DG 18:2_20:2

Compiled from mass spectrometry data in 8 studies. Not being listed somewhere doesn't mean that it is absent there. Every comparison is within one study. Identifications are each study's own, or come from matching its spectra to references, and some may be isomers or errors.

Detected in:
* liver (Mus musculus) [4 studies]
* liver tumor (Mus musculus) [2 studies]
* whole body (Haemonchus contortus) [1 study]
* MIA PaCa-2 cells (Homo sapiens) [1 study]
* PANC-1 cells (Homo sapiens) [1 study]
* adrenal gland (Mus musculus) [1 study]
* brown adipose tissue (Mus musculus) [1 study]
* ear skin (Mus musculus) [1 study]
* kidney (Mus musculus) [1 study]
* small intestine (Mus musculus) [1 study]
* testis (Mus musculus) [1 study]
* white adipose tissue (Mus musculus) [1 study]

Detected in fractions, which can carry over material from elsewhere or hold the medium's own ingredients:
* heart, mitochondria (Mus musculus) [1 study]

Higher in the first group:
* trans-fat diet vs control diet, 24 weeks — liver of male C57BL/6 mice at 24 weeks of diet — 1.6-fold (n=6)